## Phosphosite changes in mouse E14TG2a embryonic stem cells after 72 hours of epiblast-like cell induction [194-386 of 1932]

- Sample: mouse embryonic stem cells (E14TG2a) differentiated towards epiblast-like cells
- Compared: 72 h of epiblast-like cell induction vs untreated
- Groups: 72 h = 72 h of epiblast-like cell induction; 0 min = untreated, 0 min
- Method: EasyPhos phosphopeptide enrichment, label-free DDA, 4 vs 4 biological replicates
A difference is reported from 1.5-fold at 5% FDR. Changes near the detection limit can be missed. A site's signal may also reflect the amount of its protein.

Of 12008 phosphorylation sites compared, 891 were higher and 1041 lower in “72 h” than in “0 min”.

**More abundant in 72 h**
Lrp2 S4467 [A2ARV4]: 15x, 2/2 agree; Grb10 S78 [Q60760]: 13x, 4/4 agree; Ptpn13 S962 [Q64512]: 12x, 3/3 agree; Utf1 S171 and/or S172 [Q6J1H4]: 12x, 4/4 agree; Nifk S253 [Q91VE6]: 12x, 4/4 agree; Tjp3 S343 [Q9QXY1]: 12x, 4/4 agree; Lrp2 S4464 [A2ARV4]: 12x, 4/4 agree; Rpl13 S139 [P47963]: 11x, 3/3 agree; Rps6 S240 [P62754]: 11x, 4/4 agree; Rps6 S236 [P62754]: 11x, 4/4 agree; Ptpn14 S593 [Q62130]: 11x, 4/4 agree; Foxk1 S427 [P42128]: 11x, 4/4 agree; Clasp2 S461 [Q8BRT1]: 11x, 4/4 agree; Pdzd4 S528 [Q9QY39]: 11x, 4/4 agree; Cers4 S349 and/or S350 [Q9D6J1]: 11x, 4/4 agree; Ctr9 S1021 [Q62018]: 11x, 4/4 agree; Ptpn14 S594 [Q62130]: 11x, 4/4 agree; Kars1 S588 [Q99MN1]: 11x, 2/2 agree; Gapvd1 T762 [Q6PAR5]: 11x, 4/4 agree; Hmga1 S9 [P17095]: 11x, 4/4 agree; Srrm2 S1335 [Q8BTI8]: 10x, 4/4 agree; Ssrp1 S672 [Q08943]: 10x, 4/4 agree; Bcar1 S432 [Q61140]: 9.9x, 2/2 agree.
Tasor2 S1374 [Q5DTT3]: 9.9x, 3/3 agree; Tasor2 S1378 [Q5DTT3]: 9.9x, 3/3 agree; Utf1 S25 [Q6J1H4]: 9.8x, 4/4 agree; Ptpn14 S710 and/or S711 and/or S713 [Q62130]: 9.8x, 4/4 agree; Myef2 S16 [Q8C854]: 9.5x, 4/4 agree; Lmnb1 S17 [P14733]: 9.5x, 4/4 agree; Ssrp1 S673 [Q08943]: 9.5x, 4/4 agree; Jmjd1c S135 [Q69ZK6]: 9.3x, 4/4 agree; Dtd1 S205 [Q9DD18]: 9.1x, 4/4 agree; Ctr9 S1020 [Q62018]: 9.1x, 4/4 agree; Trim2 S424 [Q9ESN6]: 9.1x, 4/4 agree; Cgn S84 [P59242]: 9x, 4/4 agree; Kars1 S592 [Q99MN1]: 8.9x, 4/4 agree; Jmjd1c S138 [Q69ZK6]: 8.9x, 4/4 agree; Bin1 S298 [O08539]: 8.9x, 4/4 agree; Klc3 S501 [Q91W40]: 8.9x, 4/4 agree; Hells S815 [Q60848]: 8.9x, 4/4 agree; Rere S675 [Q80TZ9]: 8.8x, 4/4 agree; Sycp3 S57 [P70281]: 8.8x, 4/4 agree; Sycp3 S55 [P70281]: 8.7x, 4/4 agree; Utf1 S57 [Q6J1H4]: 8.7x, 4/4 agree; Irs2 S1151 [P81122]: 8.5x, 4/4 agree; Ahdc1 S842 [Q6PAL7]: 8.5x, 4/4 agree.
Atxn2l S683 [Q7TQH0]: 8.4x, 4/4 agree; Ahdc1 S845 [Q6PAL7]: 8.4x, 4/4 agree.

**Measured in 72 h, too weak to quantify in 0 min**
Pim2 S70 [Q62070]: 4/4 replicates; Grb7 T27 [Q03160]: 4/4 replicates; Dnmt3b S397 [O88509]: 4/4 replicates; Tcof1 S538 [O08784]: 4/4 replicates; Lphn2 S1406 [A0A0G2JG66]: 4/4 replicates; Trim67 S275 [Q505D9]: 4/4 replicates; Zmynd8 S553 [A2A484]: 4/4 replicates; Dbn1 S385 [Q9QXS6]: 4/4 replicates; Dnmt3l S48 [Q9CWR8]: 4/4 replicates; Kdm2b S453 [Q6P1G2]: 4/4 replicates; Pim2 T74 [Q62070]: 4/4 replicates; Ptpn14 S620 [Q62130]: 4/4 replicates; Sptbn1 S2318 [Q62261]: 4/4 replicates; Chd4 T1542 [Q6PDQ2]: 4/4 replicates; Pdzd4 S525 [Q9QY39]: 4/4 replicates; Kdm2b S470 [Q6P1G2]: 4/4 replicates; Sub1 S10 [P11031]: 4/4 replicates; Sub1 S11 [P11031]: 4/4 replicates; 5031439G07Rik T293 [Q3UE31]: 4/4 replicates; 5031439G07Rik S289 [Q3UE31]: 4/4 replicates; Zmynd8 T667 [A2A484]: 4/4 replicates; Snx2 S94 [Q9CWK8]: 4/4 replicates; Znf608 S420 and/or S423 [Q56A10]: 4/4 replicates; Dpysl2 S522 [O08553]: 4/4 replicates; Rps6ka6 T388 [Q7TPS0]: 4/4 replicates; Krt8 T26 [P11679]: 4/4 replicates; Crmp1 S518 [P97427]: 4/4 replicates; Kif1a S1342 [P33173]: 4/4 replicates; Pcdh1 S1012 [F7BJK1]: 4/4 replicates; Mid1ip1 T67 and/or S71 [Q9CQ20]: 4/4 replicates.
Arhgef16 S9 [Q3U5C8]: 4/4 replicates; Kif21a S855 [Q9QXL2]: 4/4 replicates; Dusp6 S351 [Q9DBB1]: 4/4 replicates; Hdgfl2 S266 [Q3UMU9]: 4/4 replicates; Kdm2b T466 [Q6P1G2]: 4/4 replicates; Pex14 S274 [Q9R0A0]: 4/4 replicates; Mia3 S1770 [Q8BI84]: 4/4 replicates; Rgs12 S879 [Q8CGE9]: 4/4 replicates; Sipa1l1 S1417 [Q8C0T5]: 4/4 replicates; Znf608 S1452 [Q56A10]: 4/4 replicates; Sipa1l1 S1418 [Q8C0T5]: 4/4 replicates; Ranbp2 S2291 [Q9ERU9]: 4/4 replicates; Klhdc7a S350 [A2APT9]: 4/4 replicates; Zmynd8 S688 [A2A484]: 4/4 replicates; Kif2a S694 [P28740]: 4/4 replicates; Tmem154 S113 [Q8C4Q9]: 4/4 replicates; Fam83h S841 [Q148V8]: 4/4 replicates; Calcoco1 S563 [Q8CGU1]: 4/4 replicates.

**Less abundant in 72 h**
Sh3bp1 S535 [P55194]: 10x, 4/4 agree; Spen S1237 [Q62504]: 10x, 4/4 agree; Jakmip1 S382 [Q8BVL9]: 9.7x, 2/2 agree; Mast4 S1368 [Q811L6]: 9.7x, 2/2 agree; Gigyf2 S651 [Q6Y7W8]: 9.6x, 2/2 agree; Pcif1 S144 [P59114]: 9.5x, 2/2 agree; Tns3 S437 [Q5SSZ5]: 9.4x, 3/3 agree; Epb4.1l1 S544 [A2AUK5]: 9.3x, 3/3 agree; Lmna S407 [P48678]: 9.3x, 3/3 agree; Ranbp2 S954 [Q9ERU9]: 9.3x, 2/2 agree; Prrc2b S1007 [Q7TPM1]: 9.2x, 3/3 agree.
Map2k1 S222 [P31938]: 9.2x, 4/4 agree; Slc12a7 T973 [Q9WVL3]: 9.1x, 2/2 agree; Prrc2b S421 [Q7TPM1]: 9.1x, 4/4 agree; Ncam1 S1005 [P13595]: 9x, 2/2 agree; Ranbp2 S947 [Q9ERU9]: 9x, 2/2 agree; Nhsl3 S402 [A2A7S8]: 8.9x, 4/4 agree; Ndrg1 S330 [Q62433]: 8.9x, 3/3 agree; Tns3 S871 [Q5SSZ5]: 8.8x, 3/3 agree; Frmd4a S679 [Q8BIE6]: 8.8x, 4/4 agree; Osbpl11 S179 [Q8CI95]: 8.7x, 2/2 agree; Mcc S294 [G3UW40]: 8.7x, 2/2 agree.
Hmmr S50 [Q00547]: 8.6x, 4/4 agree; Niban1 S755 [Q3UW53]: 8.5x, 3/3 agree; Kif13b S1814 [E9Q4K7]: 8.5x, 3/3 agree; Gkap1 S27 [Q9JMB0]: 8.5x, 3/3 agree; Tcf20 S603 [Q9EPQ8]: 8.3x, 4/4 agree; Tbc1d10b T136 [Q8BHL3]: 8.2x, 4/4 agree; Kctd15 S35 [Q8K0E1]: 8.2x, 2/2 agree; Tns3 S752 [Q5SSZ5]: 8.2x, 3/3 agree; Otud6a S2 [Q6IE21]: 8.1x, 4/4 agree; Zbtb44 S161 [Q8R0A2]: 8.1x, 3/3 agree; Sh3pxd2a S420 [O89032]: 8.1x, 4/4 agree.
Ott S384 [Q62012]: 7.9x, 4/4 agree; Fmn2 S106 and/or S109 [Q9JL04]: 7.9x, 3/3 agree; Yap1 S94 [P46938]: 7.9x, 4/4 agree; Atp6v0a2 S695 [P15920]: 7.9x, 2/2 agree; Tmem51 S156 [Q99LG1]: 7.7x, 4/4 agree; Gm10439 S368 [A2AJU2]: 7.7x, 4/4 agree; Ahnak S5607 [E9Q616]: 7.6x, 4/4 agree; Esyt1 S951 [Q3U7R1]: 7.6x, 3/3 agree; Apc T2016 and/or S2021 [Q61315]: 7.5x, 2/2 agree; Nfkb1 S447 [P25799]: 7.5x, 2/2 agree; Ahnak S217 [E9Q616]: 7.4x, 3/3 agree.
Frmd4a S696 [Q8BIE6]: 7.4x, 3/3 agree; Map7 S209 [O88735]: 7.3x, 2/2 agree; Helb S1026 [Q6NVF4]: 7.2x, 3/3 agree; Klf4 S251 [Q60793]: 7.2x, 2/2 agree.

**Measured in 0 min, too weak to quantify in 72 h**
Ndrg3 S335 [Q9QYF9]: 4/4 replicates; Fbxo15 S99 [Q9QZN0]: 4/4 replicates; Trps1 S178 [Q925H1]: 4/4 replicates; Tnrc18 S964 [Q80WC3]: 4/4 replicates; Tns1 S1468 [E9Q0S6]: 4/4 replicates; Tns3 S440 [Q5SSZ5]: 4/4 replicates; Nhsl1 T1379 [Q8CAF4]: 4/4 replicates; Macroh2a1 S173 [Q9QZQ8]: 4/4 replicates; Slc2a3 S482 [P32037]: 4/4 replicates; Zc3hav1 S490 [D3Z5I1]: 4/4 replicates; Epb41l1 S639 [Q9Z2H5]: 4/4 replicates; Esrrb S11 [Q61539]: 4/4 replicates; Mapt S692 [P10637]: 4/4 replicates; Add1 T429 [Q9QYC0]: 4/4 replicates; Gjb3 S263 [P28231]: 4/4 replicates; Gjb3 S266 [P28231]: 4/4 replicates; Mapt S696 [P10637]: 4/4 replicates.
Trak1 S199 [Q6PD31]: 4/4 replicates; Nr0b1 T228 [Q61066]: 4/4 replicates; Gtse1 S315 [Q8R080]: 4/4 replicates; Esrrb S10 [Q61539]: 4/4 replicates; Epb4.1l1 T78 [A2AUK5]: 4/4 replicates; Tet2 S97 [Q4JK59]: 4/4 replicates; Esrrb S14 [Q61539]: 4/4 replicates; Fkbp15 S344 [Q6P9Q6]: 4/4 replicates; Irf2bp2 T375 [E9Q1P8]: 4/4 replicates; Dlc1 S159 [Q9R0Z9]: 4/4 replicates; Smtnl2 S248 [Q8CI12]: 4/4 replicates; Srgap1 S985 [Q91Z69]: 4/4 replicates; Rfx2 S689 [P48379]: 4/4 replicates; Edc4 T489 [Q3UJB9]: 4/4 replicates; Arhgef11 S656 [E9Q0A3]: 4/4 replicates; Cobl T522 [Q5NBX1]: 4/4 replicates; Tns1 S1535 [E9Q0S6]: 4/4 replicates.
Klf2 T243 [Q60843]: 4/4 replicates; Prrc2b S417 [Q7TPM1]: 4/4 replicates; Kmt2c S3514 [Q8BRH4]: 4/4 replicates; Zeb1 S624 [Q64318]: 4/4 replicates; Mapt S688 [P10637]: 4/4 replicates; Stambpl1 S242 [Q76N33]: 4/4 replicates; Nfic S343 [P70255]: 4/4 replicates; Tfeb S133 [Q9R210]: 4/4 replicates; Ag2 S217 [Q3UPL5]: 4/4 replicates; Arhgap42 S707 [B2RQE8]: 4/4 replicates; Jade1 S396 [Q6ZPI0]: 4/4 replicates; Ahnak S5536 [E9Q616]: 4/4 replicates; Tfeb S466 [Q9R210]: 4/4 replicates; Esrrb S202 [Q61539]: 4/4 replicates; Atxn2l S561 [Q7TQH0]: 4/4 replicates.